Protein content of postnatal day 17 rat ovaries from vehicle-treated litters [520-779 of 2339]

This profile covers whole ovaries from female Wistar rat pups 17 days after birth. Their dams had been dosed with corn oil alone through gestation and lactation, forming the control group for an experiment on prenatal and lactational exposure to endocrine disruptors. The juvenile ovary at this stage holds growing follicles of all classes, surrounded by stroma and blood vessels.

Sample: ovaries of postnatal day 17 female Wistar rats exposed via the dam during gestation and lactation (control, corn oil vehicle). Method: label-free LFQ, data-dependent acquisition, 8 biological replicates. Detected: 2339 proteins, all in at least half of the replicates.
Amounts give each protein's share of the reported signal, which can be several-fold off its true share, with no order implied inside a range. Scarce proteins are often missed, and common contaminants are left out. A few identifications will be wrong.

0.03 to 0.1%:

Ap2m1
Bcat2
Capns1
Copg1
Dars1
Dazap1
Ddah2
Eif3d
Erp44
Gars1
Gsto1
Hk1
Hnrnpul1
Kars1
Me2
Nedd8
P11517 – Hemoglobin subunit beta-2
Ppid
Rap1b
Rpl22
Serbp1
Tkfc
Xpnpep1

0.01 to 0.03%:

A1m
Aars1
Abhd14b
Abracl
Acot2
Adk
Ahsa1
Ak2
Ak3
Akr1b7
Akr7a2
Api5
Apoe
Apoh
Arcn1
Arpc1a
Arpc1b
Arpc2
Arpc4
Atp5mf
Atp5mg
Bdh1
Blvrb
C2
Cad
Caprin1
Capza1
Celf1
Cirbp
Cisd1
Cmpk1
Cnn1
Col12a1
Col18a1
Col1a2
Col6a5
Copb1
Cotl1
Cpq
Cryl1
Crym
Csnk2a1
Ctnnd1
Cuta
Dbi
Dcn
Ddx6
Dnaja1
Dnm1l
Dynll2
Echs1
Eftud2
Ehd2
Eif1
Eif2s3
Eif3e
Eif3f
Eif3h
Eif3i
Eif3l
Eif4e
Eif4h
Elavl1
Elp2
Erp29
Fabp3
Farsa
Fdx1
Fermt2
Fgg
Fkbp10
Fkbp1a
Fkbp4
Flnc
Fscn1
Fth1
Fuca1
Galk1
Gamt
Gc
Gcn1
Glb1
Glrx3
Gmps
Gnb1
Gpx7
Gspt1
Gtf2i
H1-5
Hao2
Hars1
Hcfc1
Hdac2
Hdgf
Hibadh
Hnrnpdl
Hnrnpll
Hp1bp3
Hsph1
Igh-1a
Ilf2
Ilk
Immt
Impdh2
Iqgap2
Isoc1
Itgb1
Itih1
Itih2
Itih4
Itpa
Khdrbs1
Lrrc59
Lypla1
Mcm3
Mcm4
Mogs
Mov10
Mpst
Mrc2
Mtpn
Myo1b
Ndufa10
Ndufs7
Ndufv1
Nedd4
Nipsnap3b
Nit1
Nme1
Nmral1
Npepps
Nsf
Nudc
Ola1
Otub1
P01835 – Ig kappa chain C region, B allele
P56571 – ES1 protein homolog, mitochondrial
Pafah1b3
Pcyox1
Pdlim1
Pfkl
Pgm1
Phgdh
Plbd1
Plg
Ppp2r2a
Ppp2r4
Prdx5
Prep
Prkar1a
Prkcsh
Prrc1
Psap
Psmb4
Psmb5
Psmb6
Psmc1
Psmc2
Psmc3
Psmc5
Psmc6
Psmd11
Psmd14
Psmd3
Psmd8
Ptgr2
Ptgr3
Puf60
Qars1
Rac1
Rad23b
Rars1
Rbbp9
Rbp1
Rcc1
Rcc2
Rcn3
Rpl13a
Rpl14
Rpl18
Rpl21
Rpl22l2
Rpl23a
Rpl28
Rpl32
Rpl36
Rps20
Rps26
Rtca
Ruvbl1
S100a10
Sar1a
Sars1
Scpep1
Sdhb
Sec13
Sephs1
Septin11
Serpinb9
Sf1
Sf3a3
Sf3b3
Sf3b4
Sgta
Sh3bgrl
Shmt1
Shmt2
Skp1
Snrpb2
Snrpe
Sparc
Srm
Star
Strap
Sucla2
Suclg1
Tle6
Tmem14c
Tomm40
Tpp1
Trap1
Tst
Txnrd1
U2af1
U2af2
Ube2d2/Ube2d3
Ubqln1
Ufc1
Umps
Upf1
Usp14
Vapa
Vat1
Vcan
Xpo1
Ybx1
Ywhab